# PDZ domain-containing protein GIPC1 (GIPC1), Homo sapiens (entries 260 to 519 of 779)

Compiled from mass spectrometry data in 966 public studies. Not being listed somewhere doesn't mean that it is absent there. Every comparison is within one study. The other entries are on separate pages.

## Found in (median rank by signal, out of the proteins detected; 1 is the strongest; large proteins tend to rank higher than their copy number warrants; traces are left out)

- cancer cell lines — no. 2400 of 6900 (2 studies, 2000 to 2700)
- proximal tubular epithelial cells — no. 2300 of 6400 (1 study)
- aortic endothelial cells — no. 2200 of 6100 (2 studies, 1800 to 2700)
- Calu-3 cells — no. 2500 of 7400 (2 studies, 1500 to 3400)
- NCI-H2030 cells — no. 2100 of 5600 (2 studies, 1700 to 2600)
- dental pulp stem cells — no. 1900 of 4400 (1 study)
- white matter — no. 2100 of 5200 (2 studies, 2000 to 2100)
- SK-N-BE(2) cells (Homo sapiens with Human alphaherpesvirus 3) — no. 2100 of 5600 (1 study)
- EBC-1 cells — no. 2400 of 7100 (1 study)
- pancreas — no. 2300 of 6200 (3 studies, 2000 to 2500)
- endothelial colony forming cells — no. 2600 of 8300 (1 study)
- glioblastoma primary cells — no. 1600 of 3200 (1 study)
- T47D cells — no. 2000 of 4800 (7 studies, 1200 to 2300)
- iPS cells — no. 2400 of 7100 (2 studies, 2300 to 2600)
- NCI-H1568 cells — no. 2500 of 7200 (1 study)
- myoblasts (Homo sapiens with Zika virus) — no. 1700 of 3300 (1 study)
- NIH:OVCAR-3 cells — no. 2000 of 4900 (1 study)
- HFF-1 cells (Homo sapiens with Human betaherpesvirus 5) — no. 2100 of 5100 (1 study)
- brain endothelial cells — no. 2700 of 8500 (1 study)
- BT-549 cells — no. 2200 of 5900 (4 studies, 1500 to 2400)
- PANC-1 and stellate cell co-culture — no. 1400 of 2200 (1 study)
- WPMY-1 cells — no. 1600 of 3100 (1 study)
- hepatocyte-like cells — no. 1700 of 3300 (1 study)
- OVCAR-3 cells — no. 2700 of 8700 (2 studies, 1400 to 4100)
- H441 cells — no. 2600 of 7600 (3 studies, 1500 to 3600)
- KURAMOCHI cells — no. 2100 of 5100 (1 study)
- SUM159PT cells — no. 2200 of 5600 (5 studies, 1800 to 3400)
- WM239A cells — no. 2500 of 7200 (1 study)
- melanoma tumor — no. 1500 of 2700 (1 study)
- cerebral cortex — no. 2300 of 6100 (2 studies, 2300 to 2400)
- BT12 cells — no. 1400 of 2400 (1 study)
- SNU-387 cells — no. 2400 of 6300 (2 studies, 1400 to 3300)
- skeletal muscle — no. 2100 of 4900 (2 studies, 1800 to 2300)
- Huh1 cells — no. 2300 of 5900 (2 studies, 2000 to 2600)
- pancreatic cancer cell lines — no. 1800 of 3500 (1 study)
- nasal epithelium ALI culture — no. 2000 of 4300 (1 study)
- TIG-3 cells — no. 2400 of 6700 (1 study)
- choroid plexus organoids — no. 2400 of 6300 (1 study)
- tonsil — no. 2100 of 5000 (1 study)
- MCF7 and T47D cells — no. 2600 of 7400 (1 study)
- cortical organoids — no. 2200 of 5400 (2 studies, 1900 to 2500)
- SK-HEP-1 cells — no. 1800 of 3600 (1 study)
- nasal epithelium ALI culture (Homo sapiens with Severe acute respiratory syndrome coronavirus 2) — no. 2000 of 4300 (1 study)
- KM12L4a cells — no. 2300 of 5600 (1 study)
- SW1463 cells — no. 2800 of 8600 (1 study)
- TT cells — no. 2700 of 8100 (1 study)
- bone marrow mesenchymal stromal cells — no. 2100 of 4800 (2 studies, 1800 to 2400)
- HPAC cells — no. 2000 of 4300 (2 studies, 1300 to 2600)
- skin — no. 2100 of 4700 (5 studies, 1500 to 2500)
- KM12 cells — no. 2200 of 5500 (2 studies, 1900 to 2600)
- cultured cancer cells — no. 2800 of 8300 (1 study)
- SW48 cells — no. 1800 of 3400 (1 study)
- HT-29 cells — no. 2600 of 7500 (5 studies, 950 to 3200)
- KGN cells — no. 1900 of 4100 (3 studies, 1700 to 2300)
- H4 cells — no. 2200 of 5100 (1 study)
- cervical squamous cell carcinoma cells — no. 2400 of 6300 (1 study)
- ES-2 cells — no. 2100 of 4800 (1 study)
- dermal microvascular endothelial cells — no. 2500 of 6700 (2 studies, 2300 to 2700)
- substantia nigra — no. 2200 of 5200 (1 study)
- umbilical vein endothelial cells — no. 2300 of 5900 (3 studies, 1700 to 2900)
- naive pluripotent stem cells — no. 2000 of 4300 (1 study)
- BT40 cells — no. 2100 of 4600 (1 study)
- iPSC-derived cardiomyocyte differentiation culture — no. 2000 of 4400 (1 study)
- HMC3 cells — no. 2800 of 8100 (2 studies, 1800 to 3800)
- Kasumi-1 cells — no. 1700 of 3000 (1 study)
- colon — no. 2100 of 4400 (6 studies, 1400 to 2500)
- hepatic progenitor cells — no. 1800 of 3400 (1 study)
- NCI-H838 cells — no. 1700 of 3100 (1 study)
- A549-hACE2 cells — no. 2600 of 6700 (1 study)
- A549-hACE2 cells (Homo sapiens with Severe acute respiratory syndrome coronavirus 2) — no. 2600 of 6700 (1 study)
- LS1034 cells — no. 2800 of 7900 (1 study)
- sputum — no. 1400 of 2000 (1 study)
- induced pluripotent stem cells — no. 2800 of 7700 (14 studies, middle half 2000 to 3300)
- AML cells — no. 2600 of 6600 (1 study)
- brain microvascular endothelial cells — no. 2200 of 4900 (5 studies, 2100 to 2600)
- craniopharyngioma — no. 2300 of 5300 (1 study)
- MKN45 cells — no. 1600 of 2400 (1 study)
- HEK293A cells — no. 2100 of 4400 (1 study)
- CHLA-266 cells — no. 1700 of 2700 (1 study)
- HFFF2 cells — no. 2600 of 6700 (1 study)
- JHOC-5 cells — no. 2600 of 6900 (2 studies, 2000 to 3300)
- entorhinal cortex — no. 2200 of 4800 (1 study)
- osteosarcoma cells — no. 2700 of 7100 (1 study)
- granulosa cells — no. 2000 of 4000 (2 studies, 1900 to 2200)
- SUIT-2 cells — no. 1600 of 2500 (1 study)
- myotubes — no. 2200 of 4800 (1 study)
- Caco-2 cells — no. 2300 of 5200 (5 studies, 34 to 3100)
- UPMD2 cells — no. 1800 of 3200 (1 study)
- NCI-H1650 cells — no. 1900 of 3300 (1 study)
- NUGC-4 cells — no. 1600 of 2300 (1 study)
- Tig120 fibroblasts — no. 1900 of 3500 (1 study)
- melanoma — no. 2800 of 7300 (3 studies, 1200 to 3200)
- giant cell tumor of bone cells — no. 2700 of 7000 (1 study)
- PEO1 cells — no. 2600 of 6300 (1 study)
- Hs 766T cells — no. 1700 of 2700 (1 study)
- 22Rv1 cells — no. 2400 of 5200 (7 studies, 1200 to 3400)
- neurons — no. 2500 of 5800 (1 study)
- bone marrow mesenchymal progenitor cells — no. 1900 of 3500 (1 study)
- C-28/I2 cells — no. 2000 of 3800 (1 study)
- LNCaP cells — no. 2600 of 6300 (5 studies, 2000 to 3200)
- kidney tubulointerstitium — no. 2700 of 6800 (1 study)
- transplanted colon organoids — no. 2300 of 4700 (1 study)
- urothelial tumoroids — no. 2000 of 3800 (1 study)
- TEX cells — no. 2700 of 6800 (1 study)
- double-positive cells — no. 2500 of 5800 (1 study)
- glioblastoma cells — no. 2800 of 7200 (3 studies, 2400 to 4300)
- foreskin fibroblasts — no. 2300 of 4900 (2 studies, 1300 to 3400)
- RMG-1 cells — no. 1700 of 2500 (1 study)
- pluripotent stem cells — no. 2500 of 5600 (1 study)
- breast cell lines — no. 1600 of 2300 (1 study)
- renal proximal tubular epithelial cells (Homo sapiens with BK polyomavirus) — no. 2900 of 7500 (1 study)
- iPSC-derived myoblasts — no. 2500 of 5700 (1 study)
- cancer-associated fibroblasts — no. 2700 of 6700 (2 studies, 2000 to 3500)
- femoral artery — no. 2000 of 3600 (1 study)
- SW620 cells — no. 2700 of 6700 (4 studies, 2100 to 3300)
- germinal vesicle oocytes — no. 2600 of 6000 (1 study)
- N/TERT-1 keratinocytes — no. 2800 of 6900 (1 study)
- kidney — no. 2400 of 5200 (2 studies, 2300 to 2500)
- Caco-2 cells (Homo sapiens with Severe acute respiratory syndrome coronavirus 2) — no. 2400 of 5100 (4 studies, 2100 to 3300)
- uterine fluid — no. 1700 of 2400 (1 study)
- RD cells — no. 3000 of 7700 (2 studies, 2600 to 3400)
- A549 cells (Homo sapiens with Influenza B virus) — no. 2500 of 5300 (1 study)
- liver metastasis — no. 2800 of 7000 (1 study)
- stem cell-derived cerebral organoids — no. 2500 of 5600 (1 study)
- brain — no. 2400 of 5100 (3 studies, 2000 to 2700)
- lymphoma cell lines — no. 3200 of 9100 (1 study)
- intestinal organoid monolayers (Homo sapiens with microbial community) — no. 2700 of 6300 (1 study)
- neural progenitor cells — no. 2900 of 7300 (3 studies, 2500 to 4300)
- HGEK-16 gingival keratinocytes — no. 1900 of 3100 (1 study)
- diffuse intrinsic pontine glioma cells — no. 1700 of 2600 (1 study)
- carotid atherosclerotic plaque — no. 2300 of 4400 (1 study)
- kidney tubules — no. 2400 of 5000 (1 study)
- NT2-D1 cells — no. 2400 of 4800 (1 study)
- small airway — no. 1800 of 2600 (1 study)
- pancreatic stroma — no. 2500 of 5300 (1 study)
- coronary artery endothelial cells — no. 2400 of 4700 (3 studies, 1900 to 2400)
- iPSC-derived retinal pigment epithelium — no. 3000 of 7600 (1 study)
- tumor pericytes — no. 2600 of 5600 (1 study)
- iPSC-derived dopaminergic neurons — no. 3200 of 8800 (1 study)
- HGEK-16 gingival keratinocytes (Homo sapiens with Aggregatibacter aphrophilus) — no. 2000 of 3300 (1 study)
- SK-N-BE(2)-C cells — no. 2400 of 4700 (1 study)
- iPSC-derived cardiac cells — no. 2900 of 6800 (1 study)
- HepG2 cells — no. 2900 of 7000 (16 studies, middle half 2300 to 3900)
- kidney organoids — no. 2300 of 4200 (1 study)
- tumor — no. 2800 of 6200 (1 study)
- neuroblastoma cells — no. 1800 of 2700 (2 studies, 1000 to 2600)
- lung microvascular endothelial cells — no. 2400 of 4600 (1 study)
- SW1710 cells — no. 1800 of 2500 (1 study)
- HGEK-16 gingival keratinocytes (Homo sapiens with Aggregatibacter aphrophilus with Aggregatibacter actinomycetemcomitans) — no. 2000 of 3300 (1 study)
- VCaP cells — no. 2800 of 6300 (2 studies, 2600 to 2900)
- lung — no. 2600 of 5300 (6 studies, 1800 to 3900)
- colorectal adenoma — no. 2600 of 5200 (2 studies, 2300 to 2800)
- HL-60 cells — no. 2200 of 3800 (1 study)
- Huh7 cells (Homo sapiens with Severe acute respiratory syndrome coronavirus 2) — no. 2700 of 5900 (2 studies, 1700 to 3800)
- Ramos cells — no. 2900 of 6700 (2 studies, 2100 to 3700)
- HEK293T cells (Homo sapiens with Severe acute respiratory syndrome coronavirus 2) — no. 2600 of 5200 (1 study)
- iPSC-derived neuronal cells — no. 3100 of 7600 (1 study)
- iPSC-derived neural cells — no. 3200 of 8300 (1 study)
- PSN1 cells — no. 3400 of 8900 (1 study)
- HGEK-16 gingival keratinocytes (Homo sapiens with Aggregatibacter actinomycetemcomitans) — no. 2100 of 3300 (1 study)
- prefrontal cortex — no. 3300 of 8500 (1 study)
- K562 cells — no. 2900 of 6500 (18 studies, middle half 2300 to 3500)
- HEK293 Flp-In cells — no. 3300 of 8400 (1 study)
- 293T cells (Homo sapiens with Severe acute respiratory syndrome coronavirus 2) — no. 3100 of 7600 (1 study)
- bone marrow stromal stem cells — no. 2200 of 3700 (1 study)
- 293T cells — no. 2600 of 5400 (2 studies, 2100 to 3200)
- embryonic stem cells — no. 3100 of 7200 (5 studies, 2400 to 3400)
- renal proximal tubular epithelial cells — no. 3100 of 7500 (1 study)
- prostate cancer organoids — no. 3100 of 7100 (1 study)
- induced neurons — no. 3200 of 7600 (3 studies, 2900 to 3800)
- 143B cells — no. 2400 of 4500 (1 study)
- placental villi (Homo sapiens with Zika virus) — no. 2100 of 3200 (1 study)
- telencephalic organoids — no. 2800 of 5900 (1 study)
- HLE-B3 cells — no. 2500 of 4600 (1 study)
- HFFF-TERT fibroblasts (Homo sapiens with human cytomegalovirus) — no. 2800 of 5800 (1 study)
- Huh7 cells (Homo sapiens with SARS coronavirus) — no. 2900 of 6500 (1 study)
- A673 cells — no. 2800 of 5900 (2 studies, 2100 to 3500)
- breast tumor — no. 2400 of 4100 (3 studies, 1900 to 2600)
- retinal pigment epithelium — no. 3100 of 7100 (1 study)
- NCI-H660 cells — no. 3600 of 9500 (1 study)
- midbrain organoids — no. 2500 of 4400 (2 studies, 550 to 4400)
- SK-N-SH cells (Homo sapiens with Japanese encephalitis virus) — no. 2100 of 3200 (1 study)
- hippocampus — no. 2600 of 5000 (2 studies, 2300 to 3000)
- SK-N-SH cells — no. 2100 of 3300 (1 study)
- SK-N-BE(2) cells — no. 3000 of 6600 (2 studies, 2200 to 3800)
- CA1 region of hippocampus — no. 2700 of 5300 (1 study)
- OV81.2 cells — no. 3200 of 7200 (1 study)
- SK-N-SH cells (Homo sapiens with West Nile virus) — no. 2100 of 3200 (1 study)
- lung adenocarcinoma cells — no. 3200 of 7100 (2 studies, 2500 to 3900)
- DAOY cells — no. 2900 of 5900 (2 studies, 2500 to 3300)
- HFFF-TERT fibroblasts (Homo sapiens with Vaccinia virus) — no. 3100 of 6900 (2 studies, 2600 to 3700)
- patient-derived glioblastoma cells — no. 2400 of 4100 (1 study)
- iPSC-derived cardiomyocytes — no. 3000 of 6200 (5 studies, 1200 to 3000)
- HFFF-TERT fibroblasts — no. 3200 of 6900 (2 studies, 2500 to 3800)
- cerebral organoids — no. 3200 of 6800 (5 studies, 2000 to 3800)
- liver — no. 2900 of 5600 (7 studies, 2100 to 4300)
- SH-SY5Y cells — no. 3400 of 8000 (10 studies, middle half 3200 to 4300)
- iPSC-derived podocytes — no. 2200 of 3400 (1 study)
- NCI-H23 cells — no. 3000 of 6100 (2 studies, 2100 to 3900)
- platelets — no. 2300 of 3600 (2 studies, 2000 to 2600)
- frontal cortex — no. 2800 of 5100 (2 studies, 2100 to 3400)
- SW480 and SW620 cells — no. 2300 of 3700 (1 study)
- CuFi-5 cells — no. 2400 of 3700 (1 study)
- differentiated neural progenitor cells — no. 3000 of 5900 (1 study)
- KBM-7 cells — no. 3400 of 7500 (1 study)
- stem cell-derived islets — no. 2700 of 4700 (1 study)
- prostate cancer cells — no. 3600 of 8400 (2 studies, 3300 to 3800)
- OCI-AML3 cells — no. 2800 of 5200 (2 studies, 1900 to 3700)
- temporal cortex — no. 2700 of 4800 (2 studies, 2600 to 2800)
- neural stem cells — no. 3600 of 8400 (2 studies, 3200 to 4000)
- pancreatic tumor — no. 3600 of 8200 (2 studies)
- H460 cells — no. 3200 of 6500 (1 study)
- H4 neuroglioma cells — no. 2300 of 3500 (1 study)
- CHME3 cells — no. 2400 of 3800 (1 study)
- bile duct — no. 2700 of 4600 (1 study)
- HCT-15 cells — no. 3000 of 5900 (2 studies, 2800 to 3300)
- KG-1a cells — no. 3100 of 6000 (1 study)
- premotor cortex — no. 2400 of 3700 (1 study)
- hippocampal graft (Homo sapiens with Mus musculus) — no. 3500 of 7600 (1 study)
- fibroblasts (Homo sapiens with Human betaherpesvirus 5) — no. 3300 of 6900 (1 study)
- iPSC-derived endothelial cells — no. 3300 of 6700 (1 study)
- brainstem — no. 2500 of 4000 (1 study)
- Huh7 cells (Homo sapiens with MERS coronavirus) — no. 3300 of 6900 (1 study)
- MEG-01 cells — no. 3400 of 7300 (2 studies, 2800 to 4100)
- HEL92.1.7 cells — no. 3100 of 5800 (1 study)
- primary hepatocytes — no. 3000 of 5400 (2 studies, 1900 to 4100)
- right atrium — no. 2900 of 5200 (1 study)
- SiHa cells (Homo sapiens with Human papillomavirus type 16) — no. 2600 of 3900 (1 study)
- pancreatic neuroendocrine neoplasm — no. 3400 of 7000 (1 study)
- Jurkat cells — no. 3400 of 6800 (11 studies, middle half 3200 to 3600)
- SEM cells — no. 3700 of 8100 (1 study)
- blood platelets — no. 2500 of 3700 (2 studies, 2200 to 2800)
- heart left ventricle — no. 3400 of 6800 (2 studies, 3200 to 3600)
- adrenal gland — no. 3400 of 6900 (2 studies, 3200 to 3700)
- VL-17A cells — no. 3200 of 6100 (1 study)
- HD-MB03 cells — no. 2800 of 4300 (2 studies, 2100 to 3400)
- H9 embryonic stem cells — no. 2800 of 4600 (1 study)
- MOLM-13 cells — no. 3400 of 6600 (2 studies, 1700 to 5100)
- THP-1 macrophages — no. 3100 of 5500 (4 studies, 630 to 4800)
- ChiPS4 cells — no. 2600 of 3900 (1 study)
- pluripotent stem cell-derived neurons — no. 2700 of 4100 (1 study)
- pericytes (Homo sapiens with Human immunodeficiency virus 1 with Severe acute respiratory syndrome coronavirus 2) — no. 3400 of 6500 (1 study)
- BE(2)-C cells — no. 3700 of 7400 (1 study)
- pericytes — no. 3500 of 6500 (1 study)
- NALM-6 cells — no. 3900 of 8100 (1 study)
- MAST109 cells — no. 4000 of 8700 (1 study)
- sperm — no. 3100 of 5000 (1 study)
- exocrine pancreas — no. 3600 of 6700 (1 study)
- UT-7 cells — no. 3300 of 5900 (1 study)
- iPSC-derived microglia — no. 3600 of 6700 (2 studies, 3300 to 3800)
- high-grade glioma — no. 3000 of 4600 (1 study)
- T cells — no. 2900 of 4200 (2 studies, 2700 to 3000)
- iPSC-derived macrophages — no. 3700 of 7200 (2 studies, 2700 to 4800)
- pericytes (Homo sapiens with Severe acute respiratory syndrome coronavirus 2) — no. 3600 of 6500 (1 study)
- U937 cells — no. 3100 of 4900 (3 studies, 2800 to 3400)
- fibroblasts (Homo sapiens with human cytomegalovirus) — no. 3600 of 6600 (1 study)
- peripheral blood mononuclear cells — no. 3600 of 6600 (1 study)
- iPSC-derived neurons — no. 3700 of 6900 (3 studies, 3500 to 4000)
- astrocytes — no. 3100 of 4800 (2 studies, 2700 to 3500)
- HUVEC-CS cells — no. 3500 of 5900 (1 study)